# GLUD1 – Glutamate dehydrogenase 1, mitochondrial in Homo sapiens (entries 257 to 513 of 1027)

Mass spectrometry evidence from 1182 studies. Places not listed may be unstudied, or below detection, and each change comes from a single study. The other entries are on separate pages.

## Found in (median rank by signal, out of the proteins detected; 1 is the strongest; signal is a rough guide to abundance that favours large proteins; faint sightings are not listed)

• RCC4 cells; no. 370 of 6300 (1 study)
• anus; no. 240 of 2600 (1 study)
• colon mucosa; no. 270 of 3300 (3 studies, 240 to 370)
• A549-hACE2 cells (Homo sapiens with Severe acute respiratory syndrome coronavirus 2); no. 390 of 6700 (1 study)
• SKM-1 cells; no. 360 of 6000 (1 study)
• KG-1 cells; no. 370 of 6000 (1 study)
• UPMD2 cells; no. 270 of 3200 (1 study)
• KM12SM cells; no. 390 of 6700 (1 study)
• iPSC-derived neurons; no. 400 of 6900 (3 studies, 290 to 450)
• paraganglioma; no. 280 of 3500 (1 study)
• foreskin fibroblasts; no. 410 of 7200 (1 study)
• subcutaneous adipose tissue; no. 300 of 3900 (3 studies, 280 to 380)
• placenta barrier model; no. 400 of 7000 (1 study)
• glioblastoma; no. 330 of 4800 (6 studies, 93 to 2100)
• THP-1 macrophages; no. 330 of 4800 (11 studies, middle half 210 to 460)
• exocrine pancreas parenchyma; no. 240 of 2500 (1 study)
• BT-474 cells; no. 370 of 5800 (4 studies, 120 to 500)
• brain microvascular endothelial cells; no. 340 of 4900 (5 studies, 260 to 400)
• pancreatic tumor; no. 240 of 2600 (3 studies, 210 to 2100)
• stem cell-derived cardiomyocyte aggregates; no. 300 of 4000 (1 study)
• MRC-5 cells (Homo sapiens with Simian adenovirus Y25 with Severe acute respiratory syndrome coronavirus 2); no. 370 of 5900 (1 study)
• brain parenchyma; no. 120 of 570 (1 study)
• endothelial colony forming cells; no. 450 of 8300 (1 study)
• HCA2 fibroblasts; no. 220 of 2000 (1 study)
• prostate; no. 250 of 2500 (3 studies, 130 to 640)
• KBM-7 cells; no. 430 of 7500 (1 study)
• pancreatic β-like cell spheroids; no. 240 of 2400 (1 study)
• H1688 cells; no. 230 of 2200 (1 study)
• GAMG cells; no. 410 of 7000 (2 studies, 340 to 490)
• U1 cells (Homo sapiens with Human immunodeficiency virus 1); no. 400 of 6400 (1 study)
• LP-1 cells; no. 450 of 8100 (1 study)
• HT-1080 cells; no. 460 of 8500 (2 studies, 310 to 610)
• placenta; no. 200 of 1600 (3 studies, 160 to 200)
• meibomian gland carcinoma cells; no. 310 of 3800 (1 study)
• MRC-5 cells; no. 390 of 5900 (1 study)
• iris; no. 260 of 2800 (1 study)
• trophectoderm-like cells; no. 470 of 8600 (1 study)
• KM12 cells; no. 420 of 6700 (1 study)
• astrocytes; no. 320 of 4000 (3 studies, 130 to 620)
• CD8+ CAR-T cells; no. 400 of 6400 (1 study)
• Huh7 cells (Homo sapiens with MERS coronavirus); no. 420 of 6900 (1 study)
• pancreatic duct-like organoids; no. 370 of 5200 (2 studies, 260 to 470)
• HMC3 cells; no. 460 of 8100 (2 studies, 300 to 620)
• esophagus; no. 350 of 4600 (4 studies, 210 to 600)
• cerebral arteries; no. 110 of 430 (1 study)
• skin; no. 290 of 3200 (12 studies, middle half 190 to 400)
• cerebral organoids; no. 440 of 7200 (4 studies, 180 to 630)
• RS4;11 cells; no. 390 of 5800 (1 study)
• NB1 cells; no. 470 of 8300 (2 studies, 240 to 700)
• lentoid bodies; no. 490 of 8700 (1 study)
• right atrial appendage; no. 330 of 3900 (1 study)
• MOLT-4 cells; no. 370 of 5000 (1 study)
• OPM-2 cells; no. 470 of 8100 (1 study)
• colorectal cancer organoids; no. 360 of 4600 (4 studies, 170 to 540)
• A549 cells (Homo sapiens with Influenza B virus); no. 380 of 5300 (1 study)
• H441 cells; no. 460 of 7600 (3 studies, 65 to 500)
• HUVEC; no. 430 of 6500 (5 studies, 160 to 1200)
• Caki-1 cells; no. 250 of 2200 (1 study)
• dermis; no. 220 of 1800 (2 studies, 150 to 300)
• lung tumor; no. 430 of 6600 (3 studies, 340 to 540)
• HPAF-II cells; no. 310 of 3400 (2 studies, 220 to 400)
• CD4+ T cells; no. 370 of 4800 (4 studies, 91 to 640)
• lung; no. 300 of 3200 (8 studies, middle half 240 to 410)
• iPSC-derived podocytes; no. 310 of 3400 (1 study)
• patient-derived tumoroids; no. 440 of 6600 (1 study)
• iPSC-derived endothelial cells; no. 440 of 6700 (1 study)
• ventricular zone; no. 270 of 2600 (1 study)
• lung endothelial cells; no. 500 of 8500 (1 study)
• kidney endothelial cells; no. 500 of 8500 (1 study)
• thoracic aorta; no. 440 of 6800 (1 study)
• HSC-6 cells; no. 310 of 3200 (1 study)
• cardiac microtissue; no. 310 of 3300 (1 study)
• SK-N-BE(2) cells; no. 470 of 7600 (1 study)
• heart; no. 350 of 4200 (3 studies, 260 to 440)
• SK-MEL-147 cells; no. 490 of 8000 (1 study)
• colorectal tumor; no. 430 of 6100 (3 studies, 370 to 510)
• iPSC-derived cardiomyocytes; no. 430 of 6100 (6 studies, 270 to 680)
• A549 cells; no. 440 of 6300 (26 studies, middle half 330 to 570)
• SW480 cells; no. 450 of 6700 (6 studies, 300 to 570)
• heart left ventricle; no. 360 of 4300 (4 studies, 240 to 2800)
• cartilage chondrocytes; no. 310 of 3100 (1 study)
• cardiac endothelial cells; no. 510 of 8400 (1 study)
• T cells; no. 350 of 4000 (5 studies, 130 to 370)
• HEK293 cells; no. 460 of 6600 (27 studies, middle half 390 to 620)
• TT cells; no. 510 of 8100 (1 study)
• ACH-3P cells; no. 290 of 2600 (1 study)
• vertebra bone marrow; no. 420 of 5400 (1 study)
• vertebra; no. 430 of 5700 (1 study)
• RPE1 cells; no. 310 of 3000 (4 studies, 230 to 400)
• rectal cancer; no. 360 of 4000 (1 study)
• epithelium overlying fibroblastic foci; no. 290 of 2500 (1 study)
• synovial membrane; no. 480 of 7000 (1 study)
• OCI-AML5 cells; no. 440 of 5900 (1 study)
• blastocyst; no. 440 of 5800 (1 study)
• MM1 cells; no. 430 of 5600 (4 studies, 230 to 610)
• T-REx-293 cells; no. 480 of 7100 (2 studies, 420 to 550)
• D283 Med cells; no. 560 of 9600 (1 study)
• nasal mucosa; no. 360 of 4000 (1 study)
• medulloblastoma; no. 510 of 7700 (2 studies, 350 to 660)
• HT-29 cells; no. 500 of 7500 (5 studies, 290 to 870)
• SCC-25 cells; no. 330 of 3300 (1 study)
• glomerulus; no. 220 of 1400 (4 studies, 200 to 350)
• MM6 cells; no. 450 of 5900 (1 study)
• skin tumor; no. 470 of 6500 (1 study)
• pelvis bone marrow; no. 430 of 5500 (1 study)
• MEL202 R625G-DEG cells; no. 520 of 7900 (1 study)
• liver endothelial cells; no. 540 of 8400 (1 study)
• myocardium; no. 320 of 2800 (1 study)
• visceral adipose tissue; no. 280 of 2300 (1 study)
• skull bone marrow; no. 390 of 4300 (1 study)
• aortic endothelial cells; no. 550 of 8600 (1 study)
• neural stem cells; no. 550 of 8400 (2 studies, 410 to 680)
• HMy2.C1R cells; no. 530 of 7700 (1 study)
• prostate tumor xenograft; no. 230 of 1500 (1 study)
• dermal lymphatic endothelial cells; no. 410 of 4600 (1 study)
• osteoblasts; no. 510 of 7100 (1 study)
• Ramos cells; no. 410 of 4500 (3 studies, 330 to 510)
• melanoma; no. 470 of 6100 (2 studies, 320 to 620)
• meningioma; no. 200 of 1100 (1 study)
• SK-MEL-2 cells; no. 490 of 6600 (1 study)
• HBEC3-KT cells; no. 420 of 4600 (1 study)
• KG-1a cells; no. 470 of 6000 (1 study)
• thyroid; no. 270 of 1900 (3 studies, 170 to 340)
• MelJuSo cells; no. 440 of 5000 (2 studies, 220 to 650)
• BxPC-3 cells; no. 360 of 3400 (2 studies)
• THP-1 cells; no. 430 of 4800 (17 studies, middle half 260 to 700)
• C-28/I2 cells; no. 380 of 3800 (1 study)
• articular cartilage; no. 380 of 3800 (2 studies, 350 to 420)
• MAST109 cells; no. 580 of 8700 (1 study)
• mitral valve; no. 270 of 1900 (2 studies, 180 to 360)
• bile duct; no. 330 of 2800 (2 studies, 150 to 500)
• MDA-MB-468 cells; no. 470 of 5600 (5 studies, 350 to 1300)
• iPSC-derived cortical neurons; no. 460 of 5500 (2 studies, 210 to 720)
• prostate cancer organoids; no. 530 of 7100 (1 study)
• breast; no. 320 of 2600 (5 studies, 140 to 440)
• U-87 MG cells; no. 540 of 7400 (3 studies, 280 to 1200)
• dermal fibroblasts; no. 480 of 5700 (8 studies, middle half 380 to 660)
• colorectal adenoma; no. 460 of 5200 (2 studies, 380 to 540)
• A-498 cells; no. 550 of 7400 (1 study)
• bone marrow plasma cells; no. 400 of 3900 (1 study)
• colon organoids; no. 550 of 7500 (1 study)
• HGEK-16 gingival keratinocytes; no. 360 of 3100 (1 study)
• glioblastoma stem cells; no. 380 of 3400 (1 study)
• naive pluripotent stem cells; no. 420 of 4300 (1 study)
• pluripotent stem cells; no. 490 of 5600 (1 study)
• Mast97 cells; no. 610 of 8700 (1 study)
• SIG-M5 cells; no. 500 of 5800 (1 study)
• brain endothelial cells; no. 600 of 8500 (1 study)
• BJ-5ta cells; no. 520 of 6400 (1 study)
• bone marrow mesenchymal stem cells; no. 410 of 4000 (3 studies, 270 to 890)
• HEK293T cells; no. 510 of 6000 (30 studies, middle half 380 to 620)
• PL-21 cells; no. 500 of 5700 (1 study)
• H1299 cells; no. 560 of 7300 (3 studies, 180 to 710)
• cardiac organoids; no. 380 of 3400 (1 study)
• A375 cells; no. 520 of 6200 (10 studies, middle half 430 to 640)
• MCF-7 cells; no. 450 of 4600 (30 studies, middle half 330 to 590)
• KCNR cells; no. 620 of 8700 (1 study)
• ovary; no. 400 of 3600 (2 studies, 350 to 450)
• fibroblasts; no. 500 of 5700 (6 studies, 190 to 780)
• trigeminal ganglion; no. 320 of 2300 (1 study)
• neural progenitor cells; no. 540 of 6500 (4 studies, 420 to 830)
• BPH1 cells; no. 270 of 1600 (1 study)
• DLD-1 cells; no. 540 of 6600 (5 studies, 310 to 660)
• blood outgrowth endothelial cells; no. 610 of 8300 (1 study)
• lymphoblastoid cells; no. 400 of 3600 (2 studies, 320 to 490)
• trophoblast stem cells; no. 440 of 4400 (1 study)
• A549 cells (Homo sapiens with Simian adenovirus Y25 with Severe acute respiratory syndrome coronavirus 2); no. 540 of 6400 (1 study)
• luminal progenitor cells; no. 520 of 5800 (1 study)
• tonsil; no. 320 of 2200 (1 study)
• Jurkat cells; no. 550 of 6500 (13 studies, middle half 460 to 750)
• pancreatic tumor stroma; no. 300 of 1900 (1 study)
• induced pluripotent stem cells; no. 590 of 7200 (15 studies, middle half 510 to 850)
• left ventricle myocardium; no. 290 of 1800 (2 studies, 140 to 440)
• BLM cells; no. 610 of 7700 (1 study)
• Patu-T cells; no. 360 of 2800 (1 study)
• HGEK-16 gingival keratinocytes (Homo sapiens with Aggregatibacter aphrophilus); no. 400 of 3300 (1 study)
• LUHMES cells; no. 480 of 4700 (2 studies, 240 to 720)
• embryonic stem cells; no. 660 of 9000 (3 studies, 300 to 790)
• T47D cells; no. 500 of 5200 (6 studies, 300 to 1300)
• SNU-C5 cells (Homo sapiens with Escherichia coli); no. 670 of 9100 (1 study)
• embryoid bodies; no. 600 of 7200 (1 study)
• glioma stem cells; no. 600 of 7000 (3 studies, 580 to 820)
• MOLM-13 cells; no. 540 of 5800 (3 studies, 360 to 720)
• SW1463 cells; no. 660 of 8600 (1 study)
• skull; no. 470 of 4200 (2 studies, 380 to 560)
• pancreatic cancer cell lines; no. 430 of 3500 (1 study)
• HGEK-16 gingival keratinocytes (Homo sapiens with Aggregatibacter aphrophilus with Aggregatibacter actinomycetemcomitans); no. 420 of 3300 (1 study)
• oral squamous cell carcinoma; no. 490 of 4600 (1 study)
• CuFi-5 cells; no. 440 of 3700 (1 study)
• WM239A cells; no. 610 of 7200 (1 study)
• SH-SY5Y cells; no. 630 of 7500 (12 studies, middle half 550 to 800)
• fibroblasts (Homo sapiens with Murine respirovirus); no. 620 of 7300 (1 study)
• infrarenal aorta; no. 350 of 2300 (1 study)
• A375R cells; no. 550 of 5600 (1 study)
• umbilical vein endothelial cells; no. 550 of 5600 (4 studies, 270 to 810)
• HCT116 cells; no. 600 of 6700 (19 studies, middle half 370 to 710)
• OV81.2 cells; no. 620 of 7200 (1 study)
• intrahepatic cholangiocarcinoma cell lines; no. 380 of 2700 (1 study)
• SET-2 cells; no. 570 of 5900 (1 study)
• SKOV3-IP1 cells; no. 590 of 6300 (1 study)
• MFM223 and MDA-MB-231 cells; no. 620 of 6900 (1 study)
• pancreatic stellate cells; no. 480 of 4200 (1 study)
• QBI-293 cells; no. 620 of 7000 (1 study)
• HFF-1 cells; no. 580 of 6000 (2 studies, 440 to 730)
• Hep3B2.1-7 cells; no. 610 of 6600 (1 study)
• liver perfusate; no. 98 of 170 (1 study)
• H292 cells; no. 310 of 1700 (1 study)
• hESC-derived organoids; no. 640 of 7200 (1 study)
• seminal vesicle; no. 320 of 1800 (1 study)
• WI-38 cells; no. 380 of 2500 (1 study)
• SNU-C5 cells; no. 680 of 8000 (1 study)
• T2 cells; no. 520 of 4700 (1 study)
• BT12 cells; no. 370 of 2400 (1 study)
• iPSC-derived dopaminergic neurons; no. 720 of 8800 (1 study)
• BT-549 cells; no. 590 of 5900 (4 studies, 300 to 920)
• SQ20B cells; no. 440 of 3200 (1 study)
• ARPE-19 cells; no. 630 of 6600 (2 studies, 390 to 860)
• alveoli; no. 290 of 1400 (1 study)
• Ewing sarcoma xenograft tumors (Homo sapiens with Mus musculus); no. 580 of 5600 (1 study)
• stem cell-derived islets; no. 540 of 4700 (1 study)
• coronary artery smooth muscle cells; no. 470 of 3600 (2 studies, 330 to 610)
• meninges; no. 440 of 3100 (1 study)
• Calu-3 cells (Homo sapiens with Severe acute respiratory syndrome coronavirus 2); no. 680 of 7400 (3 studies, 490 to 780)
• SCC61 cells; no. 460 of 3300 (1 study)
• SD-1 cells; no. 600 of 5700 (1 study)
• LX-2 cells; no. 690 of 7300 (2 studies, 540 to 830)
• sural nerve; no. 240 of 920 (1 study)
• carotid atherosclerotic plaque; no. 440 of 3000 (2 studies, 280 to 610)
• U2OS cells; no. 660 of 6600 (13 studies, middle half 560 to 1100)
• head and neck squamous cell carcinoma tumor; no. 780 of 9200 (1 study)
• small intestine epithelium; no. 240 of 890 (1 study)
• UMRC-2 cells; no. 400 of 2400 (1 study)
• hTERT RPE-1 cells; no. 720 of 7800 (2 studies, 560 to 870)
• WM-266-4 cells; no. 400 of 2500 (1 study)
• lymph node perfusate; no. 310 of 1500 (1 study)
• OCI-AML3 cells; no. 590 of 5200 (2 studies, 360 to 810)
• LPS141 cells; no. 670 of 6600 (1 study)
• platelets; no. 490 of 3500 (4 studies, 300 to 890)
• U-937 cells; no. 630 of 5800 (5 studies, 380 to 870)
• urothelial cells (Homo sapiens with BK polyomavirus); no. 720 of 7500 (1 study)
• SK-MEL-28 cells; no. 690 of 7000 (2 studies, 260 to 1100)
• induced neurons; no. 640 of 5900 (5 studies, 300 to 1100)
• THP-1 cells (Homo sapiens with Mycobacterium marinum); no. 460 of 3100 (1 study)
• urothelial cells; no. 720 of 7500 (1 study)
• A2780 cells; no. 730 of 7600 (2 studies, 610 to 850)
• LS174T cells; no. 650 of 6000 (1 study)
• testicular peritubular cells; no. 290 of 1200 (1 study)
• AMO-1 cells; no. 610 of 5300 (1 study)
• SEM cells; no. 760 of 8100 (1 study)
• HGEK-16 gingival keratinocytes (Homo sapiens with Aggregatibacter actinomycetemcomitans); no. 490 of 3300 (1 study)
• limbal epithelial stem cells; no. 540 of 4100 (1 study)
• myotubes; no. 590 of 4800 (1 study)
• OCI-AML2 cells; no. 620 of 5200 (2 studies, 470 to 770)
• PNT1A cells; no. 620 of 5300 (1 study)
• SGBS preadipocytes; no. 440 of 2600 (1 study)
• BE(2)-C cells; no. 630 of 5400 (2 studies, 500 to 770)
• bone marrow leukemic blasts; no. 400 of 2200 (1 study)